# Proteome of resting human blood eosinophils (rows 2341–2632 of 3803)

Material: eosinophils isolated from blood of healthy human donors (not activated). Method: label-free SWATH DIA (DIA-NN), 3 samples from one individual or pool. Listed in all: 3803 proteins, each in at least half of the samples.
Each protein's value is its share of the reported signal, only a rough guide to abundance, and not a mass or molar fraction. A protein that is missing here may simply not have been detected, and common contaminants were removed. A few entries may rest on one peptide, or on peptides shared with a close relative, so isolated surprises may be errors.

Probable bifunctional dTTP/UTP pyrophosphatase/methyltransferase protein (ASMTL) [O95671]: 16 ppm; Actin-related protein 10 (ACTR10) [Q9NZ32]: 16 ppm; SNW domain-containing protein 1 (SNW1) [Q13573]: 16 ppm; Pre-mRNA-splicing factor 38A (PRPF38A) [Q8NAV1]: 16 ppm; Transcription elongation factor SPT4 (SUPT4H1) [P63272]: 16 ppm; Stalled ribosome sensor GCN1 (GCN1) [Q92616]: 16 ppm; Rho GTPase-activating protein 27 (ARHGAP27) [Q6ZUM4]: 16 ppm; Procollagen galactosyltransferase 1 (COLGALT1) [Q8NBJ5]: 16 ppm; SLAIN motif-containing protein 2 (SLAIN2) [Q9P270]: 16 ppm; N-alpha-acetyltransferase 10 (NAA10) [P41227]: 16 ppm; COMM domain-containing protein 3 (COMMD3) [Q9UBI1]: 16 ppm; Chromatin target of PRMT1 protein (CHTOP) [Q9Y3Y2]: 16 ppm; Thrombospondin-1 (THBS1) [P07996]: 16 ppm; Ribonuclease H2 subunit C (RNASEH2C) [Q8TDP1]: 16 ppm.
Actin-related protein 2/3 complex subunit 5-like protein (ARPC5L) [Q9BPX5]: 16 ppm; Mechanosensitive cation channel TMEM63A (TMEM63A) [O94886]: 16 ppm; Serine-protein kinase ATM (ATM) [Q13315]: 16 ppm; Peptide-N(4)-(N-acetyl-beta-glucosaminyl)asparagine amidase (NGLY1) [Q96IV0]: 16 ppm; Cold shock domain-containing protein E1 (CSDE1) [O75534]: 16 ppm; Signal recognition particle subunit SRP54 (SRP54) [P61011]: 16 ppm; GRIP1-associated protein 1 (GRIPAP1) [Q4V328]: 16 ppm; DDB1- and CUL4-associated factor 7 (DCAF7) [P61962]: 16 ppm; Carbonyl reductase [NADPH] 3 (CBR3/CBR1) [O75828]: 16 ppm; AP-3 complex subunit mu-1 (AP3M1) [Q9Y2T2]: 16 ppm; Nuclear cap-binding protein subunit 2 (NCBP2) [P52298]: 16 ppm; Chromatin accessibility complex protein 1 (CHRAC1) [Q9NRG0]: 16 ppm; Nucleobindin-1 (NUCB1) [Q02818]: 16 ppm; Ubiquitin-like protein 4A (UBL4A) [P11441]: 16 ppm.
Isochorismatase domain-containing protein 2 (ISOC2) [Q96AB3]: 16 ppm; Magnesium-dependent phosphatase 1 (MDP1) [Q86V88]: 16 ppm; SEC23-interacting protein (SEC23IP) [Q9Y6Y8]: 16 ppm; Nuclear pore complex protein Nup107 (NUP107) [P57740]: 16 ppm; Ubiquilin-4 (UBQLN4/UBQLN2/UBQLN1) [Q9NRR5]: 16 ppm; Antigen peptide transporter 2 (TAP2) [Q03519]: 16 ppm; Prenylcysteine oxidase 1-like (PCYOX1L) [Q8NBM8]: 16 ppm; Proteasome activator complex subunit 3 (PSME3) [P61289]: 16 ppm; Transmembrane protein C16orf54 (C16orf54) [Q6UWD8]: 16 ppm; Lysophospholipid acyltransferase 5 (LPCAT3) [Q6P1A2]: 16 ppm; Exportin-T (XPOT) [O43592]: 16 ppm; Neurobeachin-like protein 2 (NBEAL2) [Q6ZNJ1]: 16 ppm; Regulator of nonsense transcripts 1 (UPF1) [Q92900]: 16 ppm; Lymphocyte function-associated antigen 3 (CD58) [P19256]: 16 ppm.
Trafficking protein particle complex subunit 1 (TRAPPC1) [Q9Y5R8]: 16 ppm; Fatty-acid amide hydrolase 1 (FAAH) [O00519]: 16 ppm; Ferrochelatase, mitochondrial (FECH) [P22830]: 15 ppm; Protein phosphatase 1 regulatory subunit 21 (PPP1R21) [Q6ZMI0]: 15 ppm; Pinin (PNN) [Q9H307]: 15 ppm; CD48 antigen (CD48) [P09326]: 15 ppm; Pyridoxine-5'-phosphate oxidase (PNPO) [Q9NVS9]: 15 ppm; Histone acetyltransferase type B catalytic subunit (HAT1) [O14929]: 15 ppm; Uroporphyrinogen decarboxylase (UROD) [P06132]: 15 ppm; Ribosomal protein S6 kinase beta-2 (RPS6KB2) [Q9UBS0]: 15 ppm, detected in 2 of 3; Serine beta-lactamase-like protein LACTB, mitochondrial (LACTB) [P83111]: 15 ppm; Ribosome maturation protein SBDS (SBDS) [Q9Y3A5]: 15 ppm; Acyl-coenzyme A thioesterase 9, mitochondrial (ACOT9) [Q9Y305]: 15 ppm; Phosphatidylinositol transfer protein alpha isoform (PITPNA) [Q00169]: 15 ppm.
ATP-dependent DNA helicase Q1 (RECQL) [P46063]: 15 ppm; Protein argonaute-1 (AGO1) [Q9UL18]: 15 ppm; THO complex subunit 3 (THOC3) [Q96J01]: 15 ppm; Serine/threonine-protein kinase 24 (STK24) [Q9Y6E0]: 15 ppm; Proteasomal ATPase-associated factor 1 (PAAF1) [Q9BRP4]: 15 ppm; Tetratricopeptide repeat protein 1 (TTC1) [Q99614]: 15 ppm; UDP-glucose 4-epimerase (GALE) [Q14376]: 15 ppm; NADH dehydrogenase [ubiquinone] 1 alpha subcomplex subunit 13 (NDUFA13) [Q9P0J0]: 15 ppm; Polycystin-1 (PKD1) [P98161]: 15 ppm; Exocyst complex component 1 (EXOC1) [Q9NV70]: 15 ppm; CWF19-like protein 1 (CWF19L1) [Q69YN2]: 15 ppm; Transient receptor potential cation channel subfamily V member 2 (TRPV2) [Q9Y5S1]: 15 ppm; Acyl-coenzyme A thioesterase 8 (ACOT8) [O14734]: 15 ppm; Serine/threonine-protein kinase A-Raf (ARAF) [P10398]: 15 ppm.
Protein NipSnap homolog 1 (NIPSNAP1) [Q9BPW8]: 15 ppm; Isobutyryl-CoA dehydrogenase, mitochondrial (ACAD8) [Q9UKU7]: 15 ppm; ATP-binding cassette sub-family B member 6 (ABCB6) [Q9NP58]: 15 ppm, detected in 2 of 3; Copine-3 (CPNE3/CPNE2) [O75131]: 15 ppm; Vacuolar protein-sorting-associated protein 25 (VPS25) [Q9BRG1]: 15 ppm; 2',5'-phosphodiesterase 12 (PDE12) [Q6L8Q7]: 15 ppm; Microfibrillar-associated protein 1 (MFAP1) [P55081]: 15 ppm; Perilipin-2 (PLIN2) [Q99541]: 15 ppm; Leucine-rich alpha-2-glycoprotein (LRG1) [P02750]: 15 ppm; Telomeric repeat-binding factor 2-interacting protein 1 (TERF2IP) [Q9NYB0]: 15 ppm; Mitogen-activated protein kinase 13 (MAPK13) [O15264]: 15 ppm; Condensin-2 complex subunit D3 (NCAPD3) [P42695]: 15 ppm, detected in 2 of 3; U4/U6.U5 tri-snRNP-associated protein 1 (SART1) [O43290]: 15 ppm; Phosphatidylserine lipase ABHD16A (ABHD16A) [O95870]: 15 ppm.
Exosome RNA helicase MTR4 (MTREX) [P42285]: 15 ppm; Melanoma inhibitory activity protein 2 (MIA2) [Q96PC5]: 15 ppm; RAS guanyl-releasing protein 4 (RASGRP4) [Q8TDF6]: 15 ppm; ATP-dependent RNA helicase DDX42 (DDX42) [Q86XP3]: 15 ppm; THO complex subunit 2 (THOC2) [Q8NI27]: 15 ppm; Exocyst complex component 4 (EXOC4) [Q96A65]: 15 ppm; Treacle protein (TCOF1) [Q13428]: 15 ppm; Diphosphoinositol polyphosphate phosphohydrolase 2 (NUDT4) [Q9NZJ9]: 15 ppm; Ribosomal protein eL42-like (RPL36AL) [Q969Q0]: 15 ppm; ADP-ribosylation factor-like protein 2 (ARL2) [P36404]: 15 ppm; Serine/threonine-protein phosphatase 2A 56 kDa regulatory subunit delta isoform (PPP2R5D) [Q14738]: 15 ppm; Trafficking protein particle complex subunit 4 (TRAPPC4) [Q9Y296]: 15 ppm; Nuclear protein localization protein 4 homolog (NPLOC4) [Q8TAT6]: 15 ppm; DENN domain-containing protein 3 (DENND3) [A2RUS2]: 15 ppm.
N-acetylglucosamine-6-phosphate deacetylase (AMDHD2) [Q9Y303]: 15 ppm; Exocyst complex component 8 (EXOC8) [Q8IYI6]: 15 ppm; Serine/threonine-protein kinase WNK1 (WNK1) [Q9H4A3]: 15 ppm; Large ribosomal subunit protein eL32 (RPL32) [P62910]: 15 ppm; 3-hydroxyanthranilate 3,4-dioxygenase (HAAO) [P46952]: 15 ppm; Ataxin-3 (ATXN3) [P54252]: 15 ppm; COMM domain-containing protein 5 (COMMD5) [Q9GZQ3]: 15 ppm, detected in 2 of 3; Telomerase RNA component interacting RNase (TRIR) [Q9BQ61]: 15 ppm; E3 ubiquitin-protein ligase HUWE1 (HUWE1) [Q7Z6Z7]: 15 ppm; DNA replication licensing factor MCM5 (MCM5) [P33992]: 15 ppm; Small acidic protein (SMAP) [O00193]: 15 ppm; Set1/Ash2 histone methyltransferase complex subunit ASH2 (ASH2L) [Q9UBL3]: 15 ppm; Calcium uptake protein 1, mitochondrial (MICU1) [Q9BPX6]: 15 ppm; Eukaryotic translation initiation factor 3 subunit H (EIF3H) [O15372]: 15 ppm.
U4/U6.U5 small nuclear ribonucleoprotein 27 kDa protein (SNRNP27) [Q8WVK2]: 15 ppm; Geranylgeranyl transferase type-1 subunit beta (PGGT1B) [P53609]: 15 ppm; SWI/SNF-related matrix-associated actin-dependent regulator of chromatin subfamily D member 2 (SMARCD2) [Q92925]: 15 ppm; Immunoglobulin lambda variable 3-9 (IGLV3-9/IGLV3-21) [A0A075B6K5]: 15 ppm; Transcriptional repressor protein YY1 (YY1) [P25490]: 15 ppm; N-acylglucosamine 2-epimerase (RENBP) [P51606]: 15 ppm; NAD kinase 2, mitochondrial (NADK2) [Q4G0N4]: 15 ppm; Nuclear autoantigen Sp-100 (SP100) [P23497]: 15 ppm; Adipose-secreted signaling protein (ADISSP) [Q9GZN8]: 15 ppm, detected in 2 of 3; Growth hormone-inducible transmembrane protein (GHITM) [Q9H3K2]: 15 ppm; TraB domain-containing protein (TRABD) [Q9H4I3]: 15 ppm; ADP-ribosylation factor GTPase-activating protein 2 (ARFGAP2) [Q8N6H7]: 15 ppm; L-lactate dehydrogenase A-like 6B (LDHAL6B) [Q9BYZ2]: 15 ppm, detected in 2 of 3; 2-5A-dependent ribonuclease (RNASEL) [Q05823]: 15 ppm.
Acyl carrier protein, mitochondrial (NDUFAB1) [O14561]: 15 ppm; Kinesin-like protein KIF2A (KIF2A) [O00139]: 15 ppm; DnaJ homolog subfamily C member 13 (DNAJC13) [O75165]: 15 ppm; OCIA domain-containing protein 1 (OCIAD1) [Q9NX40]: 15 ppm; Inhibitor of nuclear factor kappa-B kinase subunit beta (IKBKB) [O14920]: 15 ppm; Brefeldin A-inhibited guanine nucleotide-exchange protein 1 (ARFGEF1) [Q9Y6D6]: 15 ppm; Serine/threonine-protein kinase TBK1 (TBK1) [Q9UHD2]: 15 ppm; Tetratricopeptide repeat protein 38 (TTC38) [Q5R3I4]: 15 ppm; Opioid growth factor receptor (OGFR) [Q9NZT2]: 15 ppm; NLR family member X1 (NLRX1) [Q86UT6]: 15 ppm; ADP-ribose glycohydrolase OARD1 (OARD1) [Q9Y530]: 15 ppm; DNA-binding protein Ikaros (IKZF1/IKZF2/IKZF3) [Q13422]: 15 ppm; Ubiquitin carboxyl-terminal hydrolase 11 (USP11/USP4/USP15) [P51784]: 15 ppm; Golgi resident protein GCP60 (ACBD3) [Q9H3P7]: 15 ppm.
Glutaryl-CoA dehydrogenase, mitochondrial (GCDH) [Q92947]: 14 ppm; Zinc transporter ZIP11 (SLC39A11) [Q8N1S5]: 14 ppm; Retinol-binding protein 4 (RBP4) [P02753]: 14 ppm; DNA repair protein complementing XP-C cells (XPC) [Q01831]: 14 ppm; Uncharacterized protein C11orf98 (C11orf98) [E9PRG8]: 14 ppm; Cystatin-F (CST7) [O76096]: 14 ppm; Deoxyribonuclease TATDN1 (TATDN1) [Q6P1N9]: 14 ppm; Zinc finger matrin-type protein 2 (ZMAT2) [Q96NC0]: 14 ppm; Mitochondrial glutamate carrier 1 (SLC25A22) [Q9H936]: 14 ppm; F-box-like/WD repeat-containing protein TBL1XR1 (TBL1XR1) [Q9BZK7]: 14 ppm; Rabankyrin-5 (ANKFY1) [Q9P2R3]: 14 ppm; Eukaryotic peptide chain release factor GTP-binding subunit ERF3B (GSPT2) [Q8IYD1]: 14 ppm; Transcription and mRNA export factor ENY2 (ENY2) [Q9NPA8]: 14 ppm; Signal peptide peptidase-like 2A (SPPL2A) [Q8TCT8]: 14 ppm.
Cysteine and histidine-rich domain-containing protein 1 (CHORDC1) [Q9UHD1]: 14 ppm; Echinoderm microtubule-associated protein-like 4 (EML4) [Q9HC35]: 14 ppm; Vitamin K epoxide reductase complex subunit 1 (VKORC1) [Q9BQB6]: 14 ppm; Tyrosine-protein phosphatase non-receptor type 23 (PTPN23) [Q9H3S7]: 14 ppm; Ubiquitin-like protein ISG15 (ISG15) [P05161]: 14 ppm; Glycolipid transfer protein (GLTP) [Q9NZD2]: 14 ppm; La-related protein 7 (LARP7) [Q4G0J3]: 14 ppm; Signal recognition particle receptor subunit alpha (SRPRA) [P08240]: 14 ppm; Replication factor C subunit 5 (RFC5) [P40937]: 14 ppm; WD repeat-containing protein 11 (WDR11) [Q9BZH6]: 14 ppm; Vam6/Vps39-like protein (VPS39) [Q96JC1]: 14 ppm; Deubiquitinase OTUD6B (OTUD6B) [Q8N6M0]: 14 ppm; Cytohesin-4 (CYTH4) [Q9UIA0]: 14 ppm; Phosphatidylinositol 3,4,5-trisphosphate 3-phosphatase and dual-specificity protein phosphatase PTEN (PTEN) [P60484]: 14 ppm.
Death-associated protein kinase 2 (DAPK2) [Q9UIK4]: 14 ppm; Exosome complex component RRP4 (EXOSC2) [Q13868]: 14 ppm; Rab3 GTPase-activating protein non-catalytic subunit (RAB3GAP2) [Q9H2M9]: 14 ppm; Mitochondrial import receptor subunit TOM22 homolog (TOMM22) [Q9NS69]: 14 ppm; Dolichyl-diphosphooligosaccharide--protein glycosyltransferase subunit STT3A (STT3A) [P46977]: 14 ppm; Sterol-4-alpha-carboxylate 3-dehydrogenase, decarboxylating (NSDHL) [Q15738]: 14 ppm; Transcription elongation factor SPT6 (SUPT6H) [Q7KZ85]: 14 ppm; Engulfment and cell motility protein 2 (ELMO2) [Q96JJ3]: 14 ppm; Protein phosphatase 1G (PPM1G) [O15355]: 14 ppm; Replication termination factor 2 (RTF2) [Q9BY42]: 14 ppm; Cholinephosphotransferase 1 (CHPT1) [Q8WUD6]: 14 ppm; 3-hydroxyisobutyrate dehydrogenase, mitochondrial (HIBADH) [P31937]: 14 ppm; Thioredoxin-interacting protein (TXNIP) [Q9H3M7]: 14 ppm; AP2-associated protein kinase 1 (AAK1) [Q2M2I8]: 14 ppm.
Calcineurin B homologous protein 1 (CHP1) [Q99653]: 14 ppm; Mitochondrial import receptor subunit TOM70 (TOMM70) [O94826]: 14 ppm; NudC domain-containing protein 2 (NUDCD2) [Q8WVJ2]: 14 ppm; Cation-independent mannose-6-phosphate receptor (IGF2R) [P11717]: 14 ppm; Lariat debranching enzyme (DBR1) [Q9UK59]: 14 ppm; Nuclear inhibitor of protein phosphatase 1 (PPP1R8) [Q12972]: 14 ppm; Developmental pluripotency-associated protein 3 (DPPA3) [Q6W0C5]: 14 ppm, detected in 2 of 3; 3-phosphoinositide-dependent protein kinase 1 (PDPK1/PDPK2P) [O15530]: 14 ppm; Putative HLA class I histocompatibility antigen, alpha chain H (HLA-H) [P01893]: 14 ppm; Peroxiredoxin-4 (PRDX4) [Q13162]: 14 ppm; Golgin subfamily B member 1 (GOLGB1) [Q14789]: 14 ppm; Rab3 GTPase-activating protein catalytic subunit (RAB3GAP1) [Q15042]: 14 ppm; Ubiquitin-associated protein 2-like (UBAP2L) [Q14157]: 14 ppm; Coronin-2A (CORO2A) [Q92828]: 14 ppm.
ADP-ribosylation factor-like protein 11 (ARL11) [Q969Q4]: 14 ppm; Phospholysine phosphohistidine inorganic pyrophosphate phosphatase (LHPP) [Q9H008]: 14 ppm; COMM domain-containing protein 9 (COMMD9) [Q9P000]: 14 ppm; Nucleolysin TIAR (TIAL1) [Q01085]: 14 ppm; SRSF protein kinase 3 (SRPK3) [Q9UPE1]: 14 ppm, detected in 2 of 3; Histone deacetylase 2 (HDAC2) [Q92769]: 14 ppm; Cytosolic Fe-S cluster assembly factor NUBP1 (NUBP1) [P53384]: 14 ppm; Peptidyl-prolyl cis-trans isomerase NIMA-interacting 4 (PIN4) [Q9Y237]: 14 ppm; Enhancer of mRNA-decapping protein 4 (EDC4) [Q6P2E9]: 14 ppm; Nucleoporin Nup37 (NUP37) [Q8NFH4]: 14 ppm; Bifunctional polynucleotide phosphatase/kinase (PNKP) [Q96T60]: 14 ppm; Triple QxxK/R motif-containing protein (TRIQK) [Q629K1]: 14 ppm, detected in 2 of 3; Nuclear receptor coactivator 5 (NCOA5) [Q9HCD5]: 14 ppm; MAP/microtubule affinity-regulating kinase 3 (MARK3/MARK2/MARK4) [P27448]: 14 ppm, detected in 2 of 3.
Elongator complex protein 3 (ELP3) [Q9H9T3]: 14 ppm; Vacuolar protein sorting-associated protein 18 homolog (VPS18) [Q9P253]: 14 ppm; Cell surface glycoprotein CD200 receptor 1 (CD200R1) [Q8TD46]: 14 ppm; Laminin subunit alpha-2 (LAMA2) [P24043]: 14 ppm; SAFB-like transcription modulator (SLTM) [Q9NWH9]: 14 ppm; Huntingtin (HTT) [P42858]: 14 ppm; Galectin-related protein (LGALSL) [Q3ZCW2]: 13 ppm; Calcium and integrin-binding protein 1 (CIB1) [Q99828]: 13 ppm; Zinc finger protein 512 (ZNF512) [Q96ME7]: 13 ppm; Methyl-CpG-binding domain protein 2 (MBD2) [Q9UBB5]: 13 ppm; Intraflagellar transport protein 27 homolog (IFT27) [Q9BW83]: 13 ppm; Lysine-specific demethylase 5C (KDM5C) [P41229]: 13 ppm; Rho-related GTP-binding protein RhoF (RHOF) [Q9HBH0]: 13 ppm; Coiled-coil domain-containing protein 124 (CCDC124) [Q96CT7]: 13 ppm.
Thioredoxin-like protein 4A (TXNL4A) [P83876]: 13 ppm; Charged multivesicular body protein 4a (CHMP4A) [Q9BY43]: 13 ppm; Cytochrome b-c1 complex subunit 8 (UQCRQ) [O14949]: 13 ppm; Motile sperm domain-containing protein 2 (MOSPD2) [Q8NHP6]: 13 ppm; RNA-binding motif, single-stranded-interacting protein 1 (RBMS1) [P29558]: 13 ppm; DNA-directed RNA polymerases I, II, and III subunit RPABC1 (POLR2E) [P19388]: 13 ppm; RING-box protein 2 (RNF7) [Q9UBF6]: 13 ppm, detected in 2 of 3; Serine/threonine-protein kinase MARK2 (MARK2) [Q7KZI7]: 13 ppm; Disks large-associated protein 4 (DLGAP4) [Q9Y2H0]: 13 ppm; Protein DDI1 homolog 2 (DDI2) [Q5TDH0]: 13 ppm; Mannose-P-dolichol utilization defect 1 protein (MPDU1) [O75352]: 13 ppm; H/ACA ribonucleoprotein complex subunit 1 (GAR1) [Q9NY12]: 13 ppm; Synaptojanin-1 (SYNJ1) [O43426]: 13 ppm; Caprin-1 (CAPRIN1) [Q14444]: 13 ppm.
BOS complex subunit NCLN (NCLN) [Q969V3]: 13 ppm; Stomatin-like protein 2, mitochondrial (STOML2) [Q9UJZ1]: 13 ppm; E3 ubiquitin-protein ligase TRIP12 (TRIP12) [Q14669]: 13 ppm; FK506-binding protein 15 (FKBP15) [Q5T1M5]: 13 ppm; Inactive phospholipase C-like protein 2 (PLCL2) [Q9UPR0]: 13 ppm; Protein TMED8 (TMED8) [Q6PL24]: 13 ppm; Transforming acidic coiled-coil-containing protein 3 (TACC3) [Q9Y6A5]: 13 ppm; Protein transport protein Sec61 subunit alpha isoform 1 (SEC61A1/SEC61A2) [P61619]: 13 ppm; NADH dehydrogenase [ubiquinone] iron-sulfur protein 6, mitochondrial (NDUFS6) [O75380]: 13 ppm; Transcription factor p65 (RELA) [Q04206]: 13 ppm; Proline-rich nuclear receptor coactivator 1 (PNRC1) [Q12796]: 13 ppm, detected in 2 of 3; Protein phosphatase 1 regulatory subunit 3D (PPP1R3D) [O95685]: 13 ppm; Small ribosomal subunit protein uS12 (RPS23) [P62266]: 13 ppm; Dr1-associated corepressor (DRAP1) [Q14919]: 13 ppm.
A-kinase anchor protein 13 (AKAP13) [Q12802]: 13 ppm; SWI/SNF-related matrix-associated actin-dependent regulator of chromatin subfamily A member 2 (SMARCA2) [P51531]: 13 ppm; Protein argonaute-2 (AGO2/AGO1) [Q9UKV8]: 13 ppm; Pre-mRNA-splicing factor RBM22 (RBM22) [Q9NW64]: 13 ppm; RNA helicase aquarius (AQR) [O60306]: 13 ppm; Ceramide transfer protein (CERT1) [Q9Y5P4]: 13 ppm; Delta-1-pyrroline-5-carboxylate dehydrogenase, mitochondrial (ALDH4A1) [P30038]: 13 ppm; Selenide, water dikinase 2 (SEPHS2) [Q99611]: 13 ppm; DNA-directed RNA polymerases I, II, and III subunit RPABC5 (POLR2L) [P62875]: 13 ppm; Exocyst complex component 5 (EXOC5) [O00471]: 13 ppm; NAD-dependent protein deacetylase sirtuin-2 (SIRT2) [Q8IXJ6]: 13 ppm; Mixed lineage kinase domain-like protein (MLKL) [Q8NB16]: 13 ppm; Zinc finger CCCH domain-containing protein 4 (ZC3H4) [Q9UPT8]: 13 ppm; Plasminogen (PLG) [P00747]: 13 ppm.
Polyadenylate-binding protein 1-like (PABPC1L) [Q4VXU2]: 13 ppm; P2X purinoceptor 4 (P2RX4) [Q99571]: 13 ppm; Pleiotropic regulator 1 (PLRG1) [O43660]: 13 ppm; Dolichyl-diphosphooligosaccharide--protein glycosyltransferase subunit TMEM258 (TMEM258) [P61165]: 13 ppm; Leucine-rich repeat-containing protein 40 (LRRC40) [Q9H9A6]: 13 ppm; Peptidyl-prolyl cis-trans isomerase E (PPIE) [Q9UNP9]: 13 ppm; Inositol 1,4,5-trisphosphate-gated calcium channel ITPR2 (ITPR2/ITPR1) [Q14571]: 13 ppm; Nuclear pore complex protein Nup155 (NUP155) [O75694]: 13 ppm; Spermidine synthase (SRM) [P19623]: 13 ppm; Putative heat shock protein HSP 90-beta 4 (HSP90AB4P) [Q58FF6]: 13 ppm, detected in 2 of 3; Chromodomain-helicase-DNA-binding protein 2 (CHD2) [O14647]: 13 ppm; Serine/threonine-protein phosphatase 6 regulatory subunit 3 (PPP6R3) [Q5H9R7]: 13 ppm; Developmentally-regulated GTP-binding protein 1 (DRG1) [Q9Y295]: 13 ppm; ADP-ribosylation factor-like protein 6-interacting protein 1 (ARL6IP1) [Q15041]: 13 ppm.
Protein unc-119 homolog B (UNC119B) [A6NIH7]: 13 ppm; L-aminoadipate-semialdehyde dehydrogenase-phosphopantetheinyl transferase (AASDHPPT) [Q9NRN7]: 13 ppm; Protein MIX23 (MIX23) [Q4VC31]: 13 ppm; Small COPII coat GTPase SAR1B (SAR1B) [Q9Y6B6]: 13 ppm; Exocyst complex component 2 (EXOC2) [Q96KP1]: 13 ppm; Ataxin-2-like protein (ATXN2L) [Q8WWM7]: 13 ppm; Platelet glycoprotein Ib beta chain (GP1BB) [P13224]: 13 ppm; COMM domain-containing protein 7 (COMMD7) [Q86VX2]: 13 ppm; ELMO domain-containing protein 2 (ELMOD2) [Q8IZ81]: 13 ppm; General transcription and DNA repair factor IIH helicase/translocase subunit XPB (ERCC3) [P19447]: 13 ppm; TBC1 domain family member 1 (TBC1D1) [Q86TI0]: 13 ppm; NADH dehydrogenase [ubiquinone] 1 alpha subcomplex subunit 7 (NDUFA7) [O95182]: 13 ppm.